## Proteins in conditioned medium of human pancreatic stellate cells under vehicle treatment (rows 1–350 of 2105)

Pancreatic stellate cells are the fibroblast-like cells that build the dense stroma of pancreatic cancer. Here, proteins released into the culture medium by human stellate cells given only the DMSO vehicle were measured by label-free mass spectrometry. This is the baseline secretome for the growth factor and inhibitor treatments in the same experiment.

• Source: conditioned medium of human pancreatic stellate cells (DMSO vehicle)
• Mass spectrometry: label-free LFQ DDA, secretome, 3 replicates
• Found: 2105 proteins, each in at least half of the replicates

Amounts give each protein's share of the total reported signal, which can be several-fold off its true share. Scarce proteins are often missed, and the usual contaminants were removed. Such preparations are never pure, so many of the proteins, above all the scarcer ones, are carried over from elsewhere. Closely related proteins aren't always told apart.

| rank | gene | accession | share (%) | usual location |
| --- | --- | --- | --- | --- |
| 1 | VIM | P08670 | 4.9 | cytoplasm and cytoskeleton |
| 2 | COL1A1 | P02452 | 3 | secreted and extracellular space |
| 3 | ACTB/ACTG1 | P60709 | 2.6 | cytoplasm and cytoskeleton |
| 4 | FN1 | P02751 | 2.2 | secreted and extracellular space |
| 5 | COL1A2 | P08123 | 1.7 | secreted and extracellular space |
| 6 | SPARC | P09486 | 1.5 | secreted and extracellular space |
| 7 | ALDOA | P04075 | 1.4 | cytoplasm and myofibril |
| 8 | TIMP1 | P01033 | 1.3 | secreted |
| 9 | ENO1 | P06733 | 1.3 | cytoplasm and cell membrane |
| 10 | COL6A1 | P12109 | 1.2 | secreted and extracellular space |
| 11 | PKM | P14618 | 1.1 | cytoplasm and nucleus |
| 12 | TUBA1C | Q9BQE3 | 1.1 | cytoplasm and cytoskeleton |
| 13 | FBN1 | P35555 | 1.1 | secreted and extracellular space |
| 14 | TGFBI | Q15582 | 0.94 | secreted and extracellular space |
| 15 | YWHAE | P62258 | 0.92 | nucleus and cytoplasm |
| 16 | FLNA | P21333 | 0.89 | cytoplasm and cell cortex |
| 17 | HSPA5 | P11021 | 0.84 | endoplasmic reticulum and melanosome |
| 18 | DCN | P07585 | 0.8 | secreted and extracellular space |
| 19 | ACTN4 | O43707 | 0.79 | nucleus and cytoplasm |
| 20 | HSPA8 | P11142 | 0.75 | cytoplasm and melanosome |
| 21 | THBS1 | P07996 | 0.73 | secreted and cell surface |
| 22 | TPM3 | A0A087WWU8 | 0.73 |  |
| 23 | FLNC | Q14315 | 0.73 | cytoplasm and membrane |
| 24 | TPI1 | P60174 | 0.72 | cytoplasm |
| 25 | PTX3 | P26022 | 0.7 | secreted |
| 26 | PLEC | Q15149 | 0.69 | cytoplasm and cytoskeleton |
| 27 | MSN | P26038 | 0.69 | cell membrane and cytoplasm |
| 28 | P4HB | P07237 | 0.67 | endoplasmic reticulum and melanosome |
| 29 | LGALS1 | P09382 | 0.67 | secreted and extracellular space |
| 30 | CFL1 | P23528 | 0.64 | nucleus and cytoplasm |
| 31 | CCDC80 | Q76M96 | 0.64 | secreted and extracellular space |
| 32 | CALR | P27797 | 0.63 | endoplasmic reticulum and cytoplasm |
| 33 | LDHA | P00338 | 0.63 | cytoplasm |
| 34 | MT2A/MT1X/MT1G | P02795 | 0.63 |  |
| 35 | SERPINE1 | P05121 | 0.62 | secreted |
| 36 | COL6A3 | P12111 | 0.61 | secreted and extracellular space |
| 37 | GAPDH | P04406 | 0.58 | cytoplasm and cytosol |
| 38 | EEF1A1P5/EEF1A1 | Q5VTE0 | 0.58 | cytoplasm |
| 39 | AHNAK | Q09666 | 0.57 | nucleus |
| 40 | S100A6 | P06703 | 0.55 | nucleus and cytoplasm |
| 41 | FSTL1 | Q12841 | 0.55 | secreted |
| 42 | IGFBP7 | Q16270 | 0.55 | secreted |
| 43 | YWHAZ | P63104 | 0.54 | cytoplasm and melanosome |
| 44 | NME2 | P22392 | 0.53 | cytoplasm and cell projection |
| 45 | TUBB4B | P68371 | 0.53 | cytoplasm and cytoskeleton |
| 46 | PFN1 | P07737 | 0.53 | cytoplasm and cytoskeleton |
| 47 | ACTN1 | P12814 | 0.52 | cytoplasm and cytoskeleton |
| 48 | ANXA2/ANXA2P2 | P07355 | 0.52 | secreted and extracellular space |
| 49 | EEF2 | P13639 | 0.49 | cytoplasm and nucleus |
| 50 | SERPINH1 | P50454 | 0.49 | endoplasmic reticulum |
| 51 | HSP90AA1 | P07900 | 0.48 | nucleus and cytoplasm |
| 52 | IGFBP4 | P22692 | 0.45 | secreted |
| 53 | PPIA | P62937 | 0.45 | cytoplasm and secreted |
| 54 | PDIA3 | P30101 | 0.44 | endoplasmic reticulum and melanosome |
| 55 | VCL | P18206 | 0.43 | cell membrane and cell junction |
| 56 | B2M | P61769 | 0.42 | secreted and cell surface |
| 57 | PRDX1 | Q06830 | 0.42 | cytoplasm and melanosome |
| 58 | HSPG2 | P98160 | 0.42 | secreted and extracellular space |
| 59 | CALD1 | Q05682 | 0.42 | cytoplasm and cytoskeleton |
| 60 | LAMC1 | P11047 | 0.41 | secreted and extracellular space |
| 61 | PGK1 | P00558 | 0.4 | cytoplasm and cytosol |
| 62 | COL3A1 | P02461 | 0.4 | secreted and extracellular space |
| 63 | PPIB | P23284 | 0.39 | virion and endoplasmic reticulum |
| 64 | HSPB1 | P04792 | 0.38 | cytoplasm and nucleus |
| 65 | TMSB4X | P62328 | 0.38 | cytoplasm and cytoskeleton |
| 66 | NPM1 | P06748 | 0.37 | nucleus and nucleolus |
| 67 | LDHB | P07195 | 0.37 | cytoplasm and mitochondrion |
| 68 | CALU | O43852 | 0.33 | endoplasmic reticulum and Golgi |
| 69 | PRDX6 | P30041 | 0.33 | cytoplasm and lysosome |
| 70 | TKT | P29401 | 0.32 |  |
| 71 | CLTC | Q00610 | 0.31 | cytoplasmic vesicle membrane and membrane |
| 72 | SH3BGRL3 | Q9H299 | 0.31 | cytoplasm and cytosol |
| 73 | WDR1 | O75083 | 0.3 | cytoplasm and cytoskeleton |
| 74 | TXN | P10599 | 0.29 | nucleus and cytoplasm |
| 75 | YWHAG | P61981 | 0.29 | cytoplasm and cytosol |
| 76 | LMNA | P02545 | 0.28 | nucleus and nucleoplasm |
| 77 | CALM3/CALM2/CALM1 | P0DP25 | 0.28 | cytoplasm and cytoskeleton |
| 78 | HSP90B1 | P14625 | 0.28 | endoplasmic reticulum and sarcoplasmic reticulum lumen |
| 79 | LAMB1 | P07942 | 0.27 | secreted and extracellular space |
| 80 | TLN1 | Q9Y490 | 0.27 | cell projection and ruffle membrane |
| 81 | THBS2 | P35442 | 0.26 |  |
| 82 | FSCN1 | Q16658 | 0.26 | cytoplasm and cytosol |
| 83 | LAMA4 | Q16363 | 0.26 | secreted and extracellular space |
| 84 | TXNRD1 | Q16881 | 0.25 | cytoplasm and nucleus |
| 85 | FASN | P49327 | 0.25 | cytoplasm and melanosome |
| 86 | COPA | P53621 | 0.25 | cytoplasm and Golgi |
| 87 | SPTAN1 | Q13813 | 0.25 | cytoplasm and cytoskeleton |
| 88 | YWHAQ | P27348 | 0.25 | cytoplasm |
| 89 | TAGLN | Q01995 | 0.24 | cytoplasm |
| 90 | PGAM1 | P18669 | 0.24 |  |
| 91 | ACLY | P53396 | 0.24 | cytoplasm and cytosol |
| 92 | MAP4 | P27816 | 0.24 | cytoplasm and cytoskeleton |
| 93 | UCHL1 | P09936 | 0.23 | cytoplasm and endoplasmic reticulum |
| 94 | LOXL2 | Q9Y4K0 | 0.23 | secreted and extracellular space |
| 95 | ACTC1/ACTA2/ACTG2 | P68032 | 0.23 | cytoplasm and cytoskeleton |
| 96 | GDI2 | P50395 | 0.22 | cytoplasm and membrane |
| 97 | TPM4 | P67936 | 0.22 | cytoplasm and cytoskeleton |
| 98 | MAP1B | P46821 | 0.22 | cytoplasm and cytoskeleton |
| 99 | LASP1 | Q14847 | 0.21 | cytoplasm and cell cortex |
| 100 | S100A11 | P31949 | 0.21 | cytoplasm and nucleus |
| 101 | RRBP1 | Q9P2E9 | 0.21 | endoplasmic reticulum |
| 102 | DPYSL2 | Q16555 | 0.2 | cytoplasm and cytosol |
| 103 | MMP2 | P08253 | 0.2 | secreted and extracellular space |
| 104 | QSOX1 | O00391 | 0.2 | Golgi and secreted |
| 105 | TPT1 | P13693 | 0.2 | cytoplasm |
| 106 | HNRNPA2B1 | P22626 | 0.2 | nucleus and nucleoplasm |
| 107 | COTL1 | Q14019 | 0.2 | cytoplasm and cytoskeleton |
| 108 | TPM2 | A7XZE4 | 0.2 |  |
| 109 | GSTO1 | P78417 | 0.2 | cytoplasm and cytosol |
| 110 | GSTP1 | P09211 | 0.19 | cytoplasm and mitochondrion |
| 111 | EEF1G | P26641 | 0.19 |  |
| 112 | DYNC1H1 | Q14204 | 0.19 | cytoplasm and cytoskeleton |
| 113 | FLNB | O75369 | 0.18 | cytoplasm and cell cortex |
| 114 | HSP90AB1 | P08238 | 0.18 | cytoplasm and melanosome |
| 115 | LGALS3BP | Q08380 | 0.18 | secreted and extracellular space |
| 116 | CTSB | P07858 | 0.17 | lysosome and melanosome |
| 117 | COL5A2 | P05997 | 0.17 | secreted and extracellular space |
| 118 | MYH9 | P35579 | 0.17 | cytoplasm and cytoskeleton |
| 119 | CAVIN1 | Q6NZI2 | 0.17 | membrane and caveola |
| 120 | TAGLN2 | P37802 | 0.17 |  |
| 121 | HSPA4 | P34932 | 0.17 | cytoplasm |
| 122 | GREM1 | O60565 | 0.17 | secreted |
| 123 | CCT8 | P50990 | 0.17 | cytoplasm and cytoskeleton |
| 124 | TXNDC5 | Q8NBS9 | 0.17 | endoplasmic reticulum |
| 125 | NID2 | Q14112 | 0.16 | secreted and extracellular space |
| 126 | COL6A2 | P12110 | 0.16 | secreted and extracellular space |
| 127 | CORO1C | Q9ULV4 | 0.16 | cell membrane and cell projection |
| 128 | POSTN | Q15063 | 0.16 | Golgi and secreted |
| 129 | SPTBN1 | Q01082 | 0.16 | cytoplasm and cytoskeleton |
| 130 | RCN1 | Q15293 | 0.16 | endoplasmic reticulum |
| 131 | RNH1 | P13489 | 0.16 | cytoplasm and nucleus |
| 132 | VCP | P55072 | 0.16 | cytoplasm and cytosol |
| 133 | PSAP | P07602 | 0.15 | lysosome and secreted |
| 134 | EIF4A1 | P60842 | 0.15 | cytoplasm and perinuclear region |
| 135 | TFPI2 | P48307 | 0.15 | secreted |
| 136 | RPS3A | P61247 | 0.15 | cytoplasm and nucleus |
| 137 | NCL | P19338 | 0.15 | nucleus and nucleolus |
| 138 | MIF | P14174 | 0.15 | secreted and cytoplasm |
| 139 | IQGAP1 | P46940 | 0.15 | cell membrane and nucleus |
| 140 | CCN1 | O00622 | 0.14 | secreted |
| 141 | LTBP1 | Q14766 | 0.14 | secreted and extracellular space |
| 142 | PLS3 | P13797 | 0.13 | cytoplasm |
| 143 | GARS1 | P41250 | 0.13 | cytoplasm and cell projection |
| 144 | GPI | P06744 | 0.13 | cytoplasm and secreted |
| 145 | DKK3 | Q9UBP4 | 0.13 | secreted |
| 146 | TIMP2 | P16035 | 0.13 | secreted |
| 147 | CLIC4 | Q9Y696 | 0.13 | cytoplasm and cytoskeleton |
| 148 | TUBB | P07437 | 0.13 | cytoplasm and cytoskeleton |
| 149 | ACTR3 | P61158 | 0.12 | cytoplasm and cytoskeleton |
| 150 | PARK7 | Q99497 | 0.12 | cell membrane and cytoplasm |
| 151 | RPS2 | P15880 | 0.12 | cytoplasm and nucleus |
| 152 | APP | P05067 | 0.12 | cell membrane and membrane |
| 153 | UBA1 | P22314 | 0.12 | cytoplasm and mitochondrion |
| 154 | CAP1 | Q01518 | 0.12 | cell membrane |
| 155 | CCT5 | P48643 | 0.12 | cytoplasm and cytoskeleton |
| 156 | EEF1D | P29692 | 0.12 | nucleus |
| 157 | YWHAB | P31946 | 0.12 | cytoplasm and melanosome |
| 158 | SND1 | Q7KZF4 | 0.12 | cytoplasm and nucleus |
| 159 | FGF7 | H0YNE7 | 0.11 |  |
| 160 | NUCB1 | Q02818 | 0.11 | Golgi and cytoplasm |
| 161 | RDX | P35241 | 0.11 | cell membrane and cytoplasm |
| 162 | RPL5 | P46777 | 0.11 | cytoplasm and nucleus |
| 163 | PDIA6 | Q15084 | 0.11 | endoplasmic reticulum and cell membrane |
| 164 | TCP1 | P17987 | 0.11 | cytoplasm and cytosol |
| 165 | KPNB1 | Q14974 | 0.11 | cytoplasm and nucleus |
| 166 | RPS3 | P23396 | 0.11 | cytoplasm and nucleus |
| 167 | HSPB6 | O14558 | 0.11 | cytoplasm and nucleus |
| 168 | CTTN | Q14247 | 0.11 | cytoplasm and cytoskeleton |
| 169 | RPSA | P08865 | 0.11 | cell membrane and cytoplasm |
| 170 | LUM | P51884 | 0.11 | secreted and extracellular space |
| 171 | RACK1 | P63244 | 0.11 | cell membrane and cytoplasm |
| 172 | CCT2 | P78371 | 0.1 | cytoplasm |
| 173 | CCT3 | P49368 | 0.1 | cytoplasm |
| 174 | RPS16 | P62249 | 0.1 | cytoplasm and nucleus |
| 175 | CCT4 | P50991 | 0.1 | cytoplasm and melanosome |
| 176 | PDIA4 | P13667 | 0.1 | endoplasmic reticulum and melanosome |
| 177 | RPS19 | P39019 | 0.1 | cytoplasm and nucleus |
| 178 | LOX | P28300 | 0.1 | secreted and extracellular space |
| 179 | HNRNPK | P61978 | 0.099 | cytoplasm and nucleus |
| 180 | EIF5A/EIF5AL1/EIF5A2 | P63241 | 0.097 | cytoplasm and nucleus |
| 181 | CST3 | P01034 | 0.097 | secreted |
| 182 | MYL6 | G8JLA2 | 0.096 |  |
| 183 | TALDO1 | P37837 | 0.096 | nucleus and cytoplasm |
| 184 | SCUBE3 | Q8IX30 | 0.096 | secreted and cell surface |
| 185 | UGP2 | Q16851 | 0.095 | cytoplasm |
| 186 | DBN1 | Q16643 | 0.095 | cytoplasm and cell projection |
| 187 | IGFBP6 | P24592 | 0.095 | secreted |
| 188 | PEBP1 | P30086 | 0.094 | cytoplasm |
| 189 | H2BC14/H2BC15/H2BC9/… | Q99879 | 0.093 | nucleus and chromosome |
| 190 | SPON2 | Q9BUD6 | 0.093 | secreted and extracellular space |
| 191 | RPS28 | P62857 | 0.092 | cytoplasm and cytosol |
| 192 | RPLP0/RPLP0P6 | P05388 | 0.091 | nucleus and cytoplasm |
| 193 | IPO5 | O00410 | 0.09 | cytoplasm and nucleus |
| 194 | CCT6A | P40227 | 0.088 | cytoplasm |
| 195 | ZYX | Q15942 | 0.088 | cytoplasm and cytoskeleton |
| 196 | RPLP2 | P05387 | 0.087 |  |
| 197 | AKR1B1 | P15121 | 0.086 | cytoplasm |
| 198 | HNRNPA1/HNRNPA1L3/HNRNPA1L2 | P09651 | 0.086 | nucleus and cytoplasm |
| 199 | PSMA1 | P25786 | 0.085 | cytoplasm and nucleus |
| 200 | GPC1 | P35052 | 0.085 | cell membrane and endosome |
| 201 | EEF1B2 | P24534 | 0.083 |  |
| 202 | PLOD2 | O00469 | 0.083 | rough endoplasmic reticulum membrane |
| 203 | CTSL | P07711 | 0.082 | lysosome and apical cell membrane |
| 204 | SFRP1 | Q8N474 | 0.082 | secreted |
| 205 | STIP1 | P31948 | 0.082 | cytoplasm and nucleus |
| 206 | SYNCRIP | O60506 | 0.081 | cytoplasm and microsome |
| 207 | NID1 | P14543 | 0.081 | secreted and extracellular space |
| 208 | PGD | P52209 | 0.081 | cytoplasm |
| 209 | GSN | P06396 | 0.081 | cytoplasm and cytoskeleton |
| 210 | RPS6 | P62753 | 0.08 | cytoplasm and nucleus |
| 211 | RPS8 | P62241 | 0.08 | cytoplasm and membrane |
| 212 | MDH1 | P40925 | 0.078 | cytoplasm and cytosol |
| 213 | RPL22 | P35268 | 0.078 | cytoplasm |
| 214 | PSMA6 | P60900 | 0.077 | cytoplasm and nucleus |
| 215 | CFH | P08603 | 0.077 | secreted |
| 216 | CAPZA1 | P52907 | 0.076 | cytoplasm and cytoskeleton |
| 217 | EPRS1 | P07814 | 0.075 | cytoplasm and cytosol |
| 218 | GAS6 | Q14393 | 0.075 | secreted |
| 219 | GLRX | P35754 | 0.074 | cytoplasm |
| 220 | RCN3 | Q96D15 | 0.074 | endoplasmic reticulum |
| 221 | SOD1 | P00441 | 0.074 | cytoplasm and nucleus |
| 222 | ANXA5 | P08758 | 0.074 |  |
| 223 | H2AC14/H2AC12/H2AJ/… | Q99878 | 0.073 | nucleus and chromosome |
| 224 | ARPC1B | C9K057 | 0.073 |  |
| 225 | SEMA7A | O75326 | 0.073 | cell membrane |
| 226 | RPS5 | P46782 | 0.072 | cytoplasm and nucleus |
| 227 | RPS10 | A0A1W2PQS6 | 0.071 |  |
| 228 | CCN2 | P29279 | 0.071 | secreted and extracellular space |
| 229 | PRKCSH | P14314 | 0.071 | endoplasmic reticulum |
| 230 | COL5A1 | P20908 | 0.071 | secreted and extracellular space |
| 231 | CTHRC1 | Q96CG8 | 0.071 | secreted and extracellular space |
| 232 | NQO1 | P15559 | 0.07 | cytoplasm and cytosol |
| 233 | MDH2 | P40926 | 0.07 | mitochondrion |
| 234 | PXDN | Q92626 | 0.07 | secreted and extracellular space |
| 235 | CCT7 | Q99832 | 0.069 | cytoplasm |
| 236 | AHCY | P23526 | 0.069 | cytoplasm and melanosome |
| 237 | IDH1 | O75874 | 0.069 | cytoplasm and cytosol |
| 238 | CLIC1 | O00299 | 0.068 | nucleus and cytoplasm |
| 239 | CAST | A0A0C4DGB5 | 0.067 |  |
| 240 | G6PD | P11413 | 0.066 | cytoplasm and cytosol |
| 241 | ABI3BP | Q7Z7G0 | 0.066 | secreted |
| 242 | RANBP2/RGPD1/RGPD2/… | P49792 | 0.065 | nucleus and nuclear pore complex |
| 243 | RPS11 | P62280 | 0.065 | cytoplasm and nucleus |
| 244 | RPS7 | P62081 | 0.065 | cytoplasm and cytoskeleton |
| 245 | PSMA7 | O14818 | 0.065 | cytoplasm and nucleus |
| 246 | RPS18 | P62269 | 0.064 | cytoplasm |
| 247 | PTGR1 | Q14914 | 0.064 | cytoplasm |
| 248 | GANAB | Q14697 | 0.064 | endoplasmic reticulum and Golgi |
| 249 | RPS12 | P25398 | 0.064 | cytoplasm and nucleus |
| 250 | ANPEP | P15144 | 0.063 | cell membrane |
| 251 | PSMD2 | Q13200 | 0.063 |  |
| 252 | RPS27A | P62979 | 0.063 | cytoplasm and nucleus |
| 253 | CAPZB | P47756 | 0.063 | cytoplasm and cytoskeleton |
| 254 | ANXA1 | P04083 | 0.062 | nucleus and cytoplasm |
| 255 | RPL12 | P30050 | 0.062 | cytoplasm |
| 256 | AKAP12 | Q02952 | 0.062 | cytoplasm and cell cortex |
| 257 | FKBP10 | Q96AY3 | 0.062 | endoplasmic reticulum |
| 258 | PPP2R1A | P30153 | 0.062 | cytoplasm and nucleus |
| 259 | BASP1 | P80723 | 0.062 | cell membrane and cell projection |
| 260 | RTN4 | H7C106 | 0.062 |  |
| 261 | CDC37 | Q16543 | 0.061 | cytoplasm |
| 262 | LGALS3 | P17931 | 0.061 | cytoplasm and nucleus |
| 263 | RPS9 | P46781 | 0.06 | cytoplasm and nucleus |
| 264 | SERPINF1 | P36955 | 0.06 | secreted and melanosome |
| 265 | ACTR2 | P61160 | 0.059 | cytoplasm and cytoskeleton |
| 266 | EIF4B | P23588 | 0.059 |  |
| 267 | FBN2 | P35556 | 0.059 | secreted and extracellular space |
| 268 | ADAMTS1 | Q9UHI8 | 0.059 | secreted and extracellular space |
| 269 | RPL4 | P36578 | 0.058 | cytoplasm |
| 270 | EIF3A | Q14152 | 0.058 | cytoplasm |
| 271 | STC2 | O76061 | 0.058 | secreted |
| 272 | PAPSS2 | O95340 | 0.058 |  |
| 273 | PABPC1/PABPC3 | P11940 | 0.058 | cytoplasm and stress granule |
| 274 | RPL23A | P62750 | 0.057 | cytoplasm and nucleus |
| 275 | COL12A1 | Q99715 | 0.057 | secreted and extracellular space |
| 276 | DSTN | P60981 | 0.057 |  |
| 277 | NPEPPS | P55786 | 0.056 | cytoplasm and cytosol |
| 278 | HNRNPC | P07910 | 0.056 | nucleus |
| 279 | PSMB5 | P28074 | 0.056 | cytoplasm and nucleus |
| 280 | UAP1 | Q16222 | 0.056 | cytoplasm and cytosol |
| 281 | MYDGF | Q969H8 | 0.055 | secreted and endoplasmic reticulum |
| 282 | RPL13 | P26373 | 0.055 | cytoplasm |
| 283 | TARS1 | P26639 | 0.055 | cytoplasm |
| 284 | RPL3 | P39023 | 0.055 | nucleus and nucleolus |
| 285 | RAN | P62826 | 0.055 | nucleus and cytoplasm |
| 286 | COPG1 | Q9Y678 | 0.055 | cytoplasm and Golgi |
| 287 | PSMA4 | P25789 | 0.055 | cytoplasm and nucleus |
| 288 | PDCD6IP | Q8WUM4 | 0.055 | cytoplasm and cytosol |
| 289 | PSMA5 | P28066 | 0.054 | cytoplasm and nucleus |
| 290 | ARHGDIA | P52565 | 0.054 | cytoplasm |
| 291 | CFL2 | Q9Y281 | 0.054 | nucleus and cytoplasm |
| 292 | LAMA2 | P24043 | 0.053 | secreted and extracellular space |
| 293 | ARCN1 | P48444 | 0.053 | cytoplasm and Golgi |
| 294 | TUBA1B | P68363 | 0.053 | cytoplasm and cytoskeleton |
| 295 | COPB2 | P35606 | 0.053 | cytoplasm and cytosol |
| 296 | MFGE8 | Q08431 | 0.052 | membrane and secreted |
| 297 | RPL27 | P61353 | 0.052 | cytoplasm and cytosol |
| 298 | SRGN | P10124 | 0.052 | cytoplasmic granule and cytolytic granule |
| 299 | RPL6 | Q02878 | 0.051 | cytoplasm and cytosol |
| 300 | COPB1 | P53618 | 0.051 | cytoplasm and Golgi |
| 301 | NAP1L1 | P55209 | 0.051 | nucleus and melanosome |
| 302 | GBE1 | Q04446 | 0.051 |  |
| 303 | PYGB | P11216 | 0.051 |  |
| 304 | PA2G4 | Q9UQ80 | 0.05 | cytoplasm and nucleus |
| 305 | GCN1 | Q92616 | 0.05 | cytoplasm |
| 306 | PPP1R18 | Q6NYC8 | 0.05 | cytoplasm and cytoskeleton |
| 307 | RPL10A | P62906 | 0.05 | cytoplasm |
| 308 | RAD23B | P54727 | 0.05 | nucleus and cytoplasm |
| 309 | LTBP2 | Q14767 | 0.05 | secreted and extracellular space |
| 310 | TUBB6 | Q9BUF5 | 0.049 | cytoplasm and cytoskeleton |
| 311 | ARPC2 | O15144 | 0.049 | cytoplasm and cytoskeleton |
| 312 | SERPINB2 | P05120 | 0.049 | cytoplasm and secreted |
| 313 | PLOD1 | Q02809 | 0.049 | rough endoplasmic reticulum membrane |
| 314 | PNP | P00491 | 0.049 | cytoplasm |
| 315 | EIF2S3 | P41091 | 0.049 | cytoplasm and cytosol |
| 316 | IGFBP3 | P17936 | 0.049 | secreted and nucleus |
| 317 | MVP | Q14764 | 0.048 | cytoplasm and nucleus |
| 318 | TFPI | P10646 | 0.048 | secreted and microsome membrane |
| 319 | RPS4X | P62701 | 0.048 | cytoplasm and nucleus |
| 320 | RPL7A | P62424 | 0.048 | cytoplasm |
| 321 | SEPTIN9 | Q9UHD8 | 0.048 | cytoplasm and cytoskeleton |
| 322 | SEC31A | O94979 | 0.047 | cytoplasm and cytoplasmic vesicle |
| 323 | HDLBP | Q00341 | 0.047 | cytoplasm and nucleus |
| 324 | ANXA6 | P08133 | 0.047 | cytoplasm and melanosome |
| 325 | MYL12A/MYL12B | P19105 | 0.047 |  |
| 326 | CD248 | Q9HCU0 | 0.047 | membrane |
| 327 | ARPC3 | O15145 | 0.047 | cytoplasm and cytoskeleton |
| 328 | UGDH | O60701 | 0.047 |  |
| 329 | SERPINE2 | P07093 | 0.046 | secreted and extracellular space |
| 330 | PCBP1 | Q15365 | 0.046 | nucleus and cytoplasm |
| 331 | PSMA2 | P25787 | 0.046 | cytoplasm and nucleus |
| 332 | PSMA3 | P25788 | 0.045 | cytoplasm and nucleus |
| 333 | RPL8 | P62917 | 0.045 | cytoplasm |
| 334 | AP2B1 | P63010 | 0.045 | cell membrane and membrane |
| 335 | PRDX4 | Q13162 | 0.044 | cytoplasm and endoplasmic reticulum |
| 336 | PSMB6 | P28072 | 0.044 | cytoplasm and nucleus |
| 337 | HSPA1B/HSPA1A | P0DMV9 | 0.044 | cytoplasm and cytoskeleton |
| 338 | PLIN3 | O60664 | 0.044 | lipid droplet and endosome membrane |
| 339 | PCOLCE | Q15113 | 0.044 | secreted |
| 340 | PREP | P48147 | 0.043 | cytoplasm |
| 341 | EFEMP1 | Q12805 | 0.043 | secreted and extracellular space |
| 342 | ALDOC | P09972 | 0.043 |  |
| 343 | DBI | P07108 | 0.043 | endoplasmic reticulum and Golgi |
| 344 | RPS13 | P62277 | 0.043 | cytoplasm and nucleus |
| 345 | NPC2 | P61916 | 0.042 | secreted and endoplasmic reticulum |
| 346 | RPL26/RPL26L1 | P61254 | 0.042 | cytoplasm |
| 347 | CSRP1 | P21291 | 0.042 | nucleus |
| 348 | SERPINB6 | P35237 | 0.042 | cytoplasm |
| 349 | FDPS | P14324 | 0.042 | cytoplasm |
| 350 | BAG3 | O95817 | 0.042 | nucleus and cytoplasm |

Secreted matrix proteins such as type I collagen, fibronectin, SPARC, fibrillin-1 and decorin rank near the top, together with TIMP1 and PTX3. They sit alongside abundant intracellular proteins such as vimentin, actin and glycolytic enzymes, which probably reach the medium through normal cell turnover in culture.